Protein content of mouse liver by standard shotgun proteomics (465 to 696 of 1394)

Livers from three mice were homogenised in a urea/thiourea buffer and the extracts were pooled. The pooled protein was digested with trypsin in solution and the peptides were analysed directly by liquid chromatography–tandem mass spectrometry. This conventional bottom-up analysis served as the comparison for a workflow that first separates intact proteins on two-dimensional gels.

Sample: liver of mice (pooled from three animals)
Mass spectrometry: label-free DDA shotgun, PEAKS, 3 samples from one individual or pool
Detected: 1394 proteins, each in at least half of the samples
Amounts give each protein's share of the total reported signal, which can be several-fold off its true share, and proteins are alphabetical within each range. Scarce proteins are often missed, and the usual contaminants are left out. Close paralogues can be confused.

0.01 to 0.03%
Abcb11 – Bile salt export pump [Q9QY30]
Acaca – Acetyl-CoA carboxylase 1 [Q5SWU9]
Acad10 – Acyl-CoA dehydrogenase family member 10 [Q8K370]
Acat3 – Acetyl-Coenzyme A acetyltransferase 3 [Q80X81]
Acss2 – Acetyl-coenzyme A synthetase, cytoplasmic [Q9QXG4]
Actn1 – Alpha-actinin-1 [Q7TPR4]
Actn2 – Alpha-actinin-2 [Q9JI91]
Ahsg – Alpha-2-HS-glycoprotein [A0A338P703]
Ak4 – Adenylate kinase 4, mitochondrial [Q9WUR9]
Akr1c13 – Aldo-keto reductase family 1 member C13 [Q8VC28]
Aldh3a1 – Aldehyde dehydrogenase, dimeric NADP-preferring [P47739]
Aldh5a1 – Succinate-semialdehyde dehydrogenase, mitochondrial [Q8BWF0]
Aldoart1 – Fructose-bisphosphate aldolase [A6ZI46]
Amacr – Alpha-methylacyl-CoA racemase [O09174]
Amy1 – Alpha-amylase 1 [P00687]
Amy2a1 – alpha-amylase [E9PV85]
Anxa2 – Annexin [B0V2N7]
Arf1 – ADP-ribosylation factor 1 [P84078]
Arf2 – ADP-ribosylation factor 2 [Q8BSL7]
Arhgdia – Rho GDP-dissociation inhibitor 1 [Q99PT1]
Arpc2 – Arp2/3 complex 34 kDa subunit [D3YXG6]
Atp11c – Phospholipid-transporting ATPase 11C [Q9QZW0]
Atp2a1 – Sarcoplasmic/endoplasmic reticulum calcium ATPase 1 [Q8R429]
Bhmt2 – S-methylmethionine--homocysteine S-methyltransferase BHMT2 [Q91WS4]
C1qbp – Complement component 1 Q subcomponent-binding protein, mitochondrial [Q8R5L1]
Cald1 – Caldesmon 1 [E9Q0M9]
Cap1 – Adenylyl cyclase-associated protein 1 [P40124]
Capzb – F-actin-capping protein subunit beta [P47757]
Cbr1b – Carbonyl reductase (NADPH) [A0A1B0GRG8]
Cct2 – T-complex protein 1 subunit beta [P80314]
Cct3 – T-complex protein 1 subunit gamma [P80318]
Cct4 – T-complex protein 1 subunit delta [G5E839]
Cct6a – T-complex protein 1 subunit zeta [P80317]
Cct7 – T-complex protein 1 subunit eta [P80313]
Cct8 – T-complex protein 1 subunit theta [P42932]
Ces1e – Carboxylic ester hydrolase [H3BL34]
Ces2g – Carboxylic ester hydrolase [E9PV38]
Cisd1 – CDGSH iron-sulfur domain-containing protein 1 [Q91WS0]
Cmbl – Carboxymethylenebutenolidase homolog [Q8R1G2]
Coasy – Bifunctional coenzyme A synthase [Q9DBL7]
Copa – Coatomer subunit alpha [F8WHL2]
Copb1 – Coatomer subunit beta [Q9JIF7]
Coq9 – Ubiquinone biosynthesis protein [F6SFF5]
Cox7a2 – Cytochrome c oxidase subunit 7A2, mitochondrial [P48771]
Creg1 – Protein CREG1 [O88668]
Cyp2b9 – Cytochrome P450 2B9 [P12790]
Cyp2c37 – Cytochrome P450 2C37 [P56654]
Cyp2c67 – Cytochrome P450, family 2, subfamily c, polypeptide 67 [Q569X9]
Cyp2c68 – Cytochrome P450, family 2, subfamily c, polypeptide 68 [K7N6C2]
Cyp2c69 – Cytochrome P450, family 2, subfamily c, polypeptide 69 [E9PXC3]
Cyp2c70 – Cytochrome P450 2C70 [Q91W64]
Cyp2d10 – Cytochrome P450 2D10 [P24456]
Cyp2j5 – Cytochrome P450 2J5 [O54749]
Cyp4a14 – Cytochrome P450 4A14 [O35728]
D1Pas1 – Putative ATP-dependent RNA helicase Pl10 [P16381]
Dars1 – Aspartate--tRNA ligase, cytoplasmic [Q922B2]
Dbt – Lipoamide acyltransferase component of branched-chain alpha-keto acid dehydrogenase complex, mitochondrial [P53395]
Ddx3x – ATP-dependent RNA helicase DDX3X [Q62167]
Dnaja1 – DnaJ homolog subfamily A member 1 [P63037]
Dpp4 – Dipeptidyl peptidase 4 [P28843]
Dstn – Destrin [Q9R0P5]
Echdc2 – Enoyl-CoA hydratase domain-containing protein 2, mitochondrial [Q3TLP5]
Echdc3 – Enoyl-CoA hydratase domain-containing protein 3, mitochondrial [Q9D7J9]
Eef1d – Elongation factor 1-delta [P57776]
Eif2s3x – Eukaryotic translation initiation factor 2 subunit 3, X-linked [Q9Z0N1]
Eif3a – Eukaryotic translation initiation factor 3 subunit A [P23116]
Eif4a2 – Eukaryotic initiation factor 4A-II [P10630]
Eif4g1 – Eukaryotic translation initiation factor 4, gamma 1 [E9PVC6]
Eprs1 – Bifunctional glutamate/proline--tRNA ligase [Q8CGC7]
Erp44 – Endoplasmic reticulum resident protein 44 [Q9D1Q6]
Fam162a – Protein FAM162A [Q9D6U8]
Fech – Ferrochelatase, mitochondrial [P22315]
Fgb – Fibrinogen beta chain [Q8K0E8]
Fggy – FGGY carbohydrate kinase domain-containing protein [A2AJL3]
Fkbp3 – Peptidyl-prolyl cis-trans isomerase FKBP3 [Q62446]
Fkbp4 – Peptidyl-prolyl cis-trans isomerase FKBP4 [P30416]
Flnb – Filamin-B [Q80X90]
Gc – Vitamin D-binding protein [P21614]
Gcat – 2-amino-3-ketobutyrate coenzyme A ligase, mitochondrial [O88986]
Gk – Glycerol kinase [Q64516]
Gldc – Glycine dehydrogenase (decarboxylating), mitochondrial [Q91W43]
Gm20538 – Predicted gene 20538 [F6Z9R1]
Gpi1 – Glucose-6-phosphate isomerase 1 [A0A0U1RQ72]
Gpt – Alanine aminotransferase 1 [Q8QZR5]
Gsta4 – Glutathione S-transferase A4 [P24472]
Gstk1 – Glutathione S-transferase kappa 1 [Q9DCM2]
Gsto1 – Glutathione S-transferase omega-1 [O09131]
H3-5 – Histone H3.3C [P02301]
H3c2 – Histone H3.2 [P84228]
H6pd – GDH/6PGL endoplasmic bifunctional protein [Q8CFX1]
Hint2 – Adenosine 5'-monophosphoramidase HINT2 [Q9D0S9]
Hmgcl – Hydroxymethylglutaryl-CoA lyase, mitochondrial [P38060]
Hmgcs1 – Hydroxymethylglutaryl-CoA synthase, cytoplasmic [Q8JZK9]
Hnrnpl – Heterogeneous nuclear ribonucleoprotein L [Q8R081]
Hoga1 – 4-hydroxy-2-oxoglutarate aldolase, mitochondrial [Q9DCU9]
Hsd17b12 – Very-long-chain 3-oxoacyl-CoA reductase [O70503]
Hsd17b13 – 17-beta-hydroxysteroid dehydrogenase 13 [Q8VCR2]
Hsd17b2 – Estradiol 17-beta-dehydrogenase 2 [P51658]
Hsdl2 – Hydroxysteroid dehydrogenase-like protein 2 [Q2TPA8]
Hspa4 – Heat shock 70 kDa protein 4 [Q61316]
Hspe1 – 10 kDa heat shock protein, mitochondrial [Q64433]
Hspg2 – Basement membrane-specific heparan sulfate proteoglycan core protein [E9PZ16]
Idh3g – Isocitrate dehydrogenase [NAD] subunit gamma 1, mitochondrial [P70404]
Iigp1 – Interferon-inducible GTPase 1 [Q9QZ85]
Ivd – Isovaleryl-CoA dehydrogenase, mitochondrial [Q9JHI5]
Keg1 – Glycine N-acyltransferase-like protein Keg1 [Q9DCY0]
Kyat3 – Kynurenine--oxoglutarate transaminase 3 [Q71RI9]
Kynu – Kynureninase [F7BY26]
Lgmn – Legumain [O89017]
Lipa – Lysosomal acid lipase/cholesteryl ester hydrolase [Q9Z0M5]
Lman2 – Vesicular integral-membrane protein VIP36 [Q9DBH5]
Lrrc59 – Leucine-rich repeat-containing protein 59 [Q922Q8]
Lta4h – Leukotriene A-4 hydrolase [P24527]
Manf – Mesencephalic astrocyte-derived neurotrophic factor [Q9CXI5]
Mgll – Monoglyceride lipase [Q3UFN1]
Mtarc2 – Mitochondrial amidoxime reducing component 2 [Q922Q1]
Mtch2 – Mitochondrial carrier homolog 2 [A2AFW6]
Mtco2 – Cytochrome c oxidase subunit 2 [P00405]
Mug1 – Murinoglobulin-1 [P28665]
Mup2 – Major urinary protein 2 [P11589]
Mup22 – Major urinary protein 1 [Q4FZE8]
Myh7b – Myosin-7B [A2AQP0]
Myl1 – Myosin light chain 1/3, skeletal muscle isoform [P05977]
Myl11 – Myosin regulatory light chain 11 [P97457]
Myl6 – Myosin light polypeptide 6 [A0A1W2P7Q9]
Mylpf – Myosin light chain, phosphorylatable, fast skeletal muscle [A0A0U1RP93]
Naprt – Nicotinate phosphoribosyltransferase [Q8CC86]
Ncl – Nucleolin [P09405]
Ndufa10 – NADH dehydrogenase [ubiquinone] 1 alpha subcomplex subunit 10, mitochondrial [Q99LC3]
Ndufa12 – NADH dehydrogenase [ubiquinone] 1 alpha subcomplex subunit 12 [Q7TMF3]
Ndufa13 – NADH dehydrogenase [ubiquinone] 1 alpha subcomplex subunit 13 [Q9ERS2]
Ndufa5 – NADH dehydrogenase [ubiquinone] 1 alpha subcomplex subunit 5 [Q9CPP6]
Ndufab1 – Acyl carrier protein, mitochondrial [Q9CR21]
Ndufb10 – NADH dehydrogenase [ubiquinone] 1 beta subcomplex subunit 10 [Q9DCS9]
Ndufb4 – NADH dehydrogenase [ubiquinone] 1 beta subcomplex subunit 4 [Q9CQC7]
Ndufb5 – NADH dehydrogenase [ubiquinone] 1 beta subcomplex subunit 5, mitochondrial [Q9CQH3]
Ndufb6 – NADH dehydrogenase [ubiquinone] 1 beta subcomplex subunit 6 [A2AP32]
Ndufs3 – NADH dehydrogenase [ubiquinone] iron-sulfur protein 3, mitochondrial [Q9DCT2]
Ndufs6 – NADH:ubiquinone oxidoreductase core subunit S6 [A0A1Y7VKP8]
Nit1 – Deaminated glutathione amidase [Q8VDK1]
Nit2 – Omega-amidase NIT2 [Q9JHW2]
Nqo2 – Ribosyldihydronicotinamide dehydrogenase [quinone] [Q9JI75]
Oplah – 5-oxoprolinase [Q8K010]
Pa2g4 – Proliferation-associated protein 2G4 [P50580]
Pcbp1 – Poly(rC)-binding protein 1 [P60335]
Pccb – Propionyl-CoA carboxylase beta chain, mitochondrial [Q99MN9]
Pdxk – Pyridoxal kinase [Q8K183]
Pfn1 – Profilin-1 [P62962]
Pgk2 – Phosphoglycerate kinase 2 [P09041]
Phb2 – Prohibitin-2 [O35129]
Phyh – Phytanoyl-CoA dioxygenase, peroxisomal [O35386]
Plec – Plectin [Q9QXS1]
Plin2 – Perilipin-2 [P43883]
Pls3 – Plastin-3 [A0A1C7CYV0]
Pnpo – Pyridoxine-5'-phosphate oxidase [Q91XF0]
Ppa2 – Inorganic pyrophosphatase 2, mitochondrial [Q91VM9]
Ppp2r1a – Serine/threonine-protein phosphatase 2A 65 kDa regulatory subunit A alpha isoform [Q76MZ3]
Prdx2 – Peroxiredoxin-2 [Q61171]
Prdx4 – Peroxiredoxin-4 [O08807]
Prkcsh – Glucosidase 2 subunit beta [O08795]
Psma1 – Proteasome subunit alpha type-1 [Q9R1P4]
Psma3 – Proteasome subunit alpha type-3 [O70435]
Psma6 – Proteasome subunit alpha type-6 [Q9QUM9]
Psma7 – Proteasome subunit alpha type-7 [Q9Z2U0]
Psma8 – Proteasome subunit alpha type [B7ZMS4]
Psmb1 – Proteasome subunit beta type-1 [O09061]
Psmc1 – 26S proteasome regulatory subunit 4 [P62192]
Psmc5 – 26S proteasome regulatory subunit 8 [P62196]
Psmd1 – 26S proteasome non-ATPase regulatory subunit 1 [Q3TXS7]
Psmd2 – 26S proteasome non-ATPase regulatory subunit 2 [Q8VDM4]
Psmd7 – 26S proteasome non-ATPase regulatory subunit 7 [P26516]
Psme1 – Proteasome activator complex subunit 1 [P97371]
Ptbp1 – Heterogeneous nuclear ribonucleoprotein I [Q8CB58]
Rac1 – Ras-related C3 botulinum toxin substrate 1 [P63001]
Ran – GTP-binding nuclear protein Ran [P62827]
Reep6 – Receptor expression-enhancing protein 6 [Q9JM62]
Rpl12 – Large ribosomal subunit protein uL11 [P35979]
Rpl27 – Large ribosomal subunit protein eL27 [P61358]
Rpl38 – Large ribosomal subunit protein eL38 [Q9JJI8]
Rpl9 – Large ribosomal subunit protein uL6 [P51410]
Rpl9-ps6 – Large ribosomal subunit protein uL6 [A0A140T8T4]
Rplp0 – Large ribosomal subunit protein uL10 [S4R1N1]
Rps12 – Small ribosomal subunit protein eS12 [P63323]
Rps15 – Small ribosomal subunit protein uS19 [P62843]
Rps15a – Small ribosomal subunit protein uS8 [P62245]
Rps16 – Small ribosomal subunit protein uS9 [P14131]
Rps17 – Small ribosomal subunit protein eS17 [P63276]
Rps29 – Small ribosomal subunit protein uS14 [P62274]
Rps3a – Small ribosomal subunit protein eS1 [P97351]
Rtcb – RNA-splicing ligase RtcB homolog [Q99LF4]
Sar1a – small monomeric GTPase [Q99JZ4]
Sdhb – Succinate dehydrogenase [ubiquinone] iron-sulfur subunit, mitochondrial [Q9CQA3]
Sec23a – Protein transport protein SEC23 [E9Q1S3]
Serpinb1a – Leukocyte elastase inhibitor A [Q9D154]
Serpinc1 – Antithrombin-III [P32261]
Sfpq – Splicing factor, proline- and glutamine-rich [Q8VIJ6]
Slc25a1 – Tricarboxylate transport protein, mitochondrial [Q8JZU2]
Slc25a20 – Mitochondrial carnitine/acylcarnitine carrier protein [Q9Z2Z6]
Slc25a3 – Solute carrier family 25 member 3 [G5E902]
Slc38a3 – Solute carrier family 38, member 3 [A0A0A6YWF5]
Sptbn1 – Spectrin beta chain, non-erythrocytic 1 [Q62261]
Sptbn2 – Spectrin beta chain [Q68FG2]
Sqor – Sulfide:quinone oxidoreductase, mitochondrial [Q9R112]
Stard10 – START domain-containing protein 10 [Q9JMD3]
Stt3a – Dolichyl-diphosphooligosaccharide--protein glycosyltransferase subunit STT3A [P46978]
Suclg2 – Succinate--CoA ligase [GDP-forming] subunit beta, mitochondrial [Q9Z2I8]
Sult2a5 – Sulfotransferase [K7N6K9]
Sult3a1 – Amine sulfotransferase [O35403]
Tcp1 – T-complex protein 1 subunit alpha [P11983]
Tln1 – Talin-1 [P26039]
Tmed10 – Transmembrane emp24 domain-containing protein 10 [Q9D1D4]
Tmt1a – Methyltransferase like 7A1 [Q8C6B0]
Tnnt3 – Troponin T, fast skeletal muscle [A0A0R4J1B0]
Tpm3 – Tropomyosin alpha-3 chain [P21107]
Tpm3-rs7 – Tropomyosin 3, related sequence 7 [D3Z2H9]
Trap1 – Heat shock protein 75 kDa, mitochondrial [Q9CQN1]
Ttc38 – Tetratricopeptide repeat protein 38 [A3KMP2]
Ttpa – Alpha-tocopherol transfer protein [Q8BWP5]
Tubb2a – Tubulin beta-2A chain [Q7TMM9]
Tubb2b – Tubulin beta-2B chain [Q9CWF2]
Tubb4a – Tubulin beta-4A chain [Q9D6F9]
Txnrd2 – Thioredoxin reductase 2, mitochondrial [Q9JLT4]
Uba1 – Ubiquitin-like modifier-activating enzyme 1 [Q02053]
Ube2n – Ubiquitin-conjugating enzyme E2 N [P61089]
Ugt2b1 – UDP-glucuronosyltransferase [Q8R084]
Ugt3a1 – UDP-glucuronosyltransferase 3A1 [Q3UP75]
Upb1 – Beta-ureidopropionase [Q8VC97]
Uqcrq – Cytochrome b-c1 complex subunit 8 [Q9CQ69]
Vars1 – Valine--tRNA ligase [Q9Z1Q9]
Vwa8 – von Willebrand factor A domain-containing protein 8 [Q8CC88]
Wdr1 – WD repeat-containing protein 1 [O88342]
Ywhaz – Tyrosine 3-monooxygenase/tryptophan 5-monooxygenase activation protein, zeta polypeptide [A0A2I3BQ03]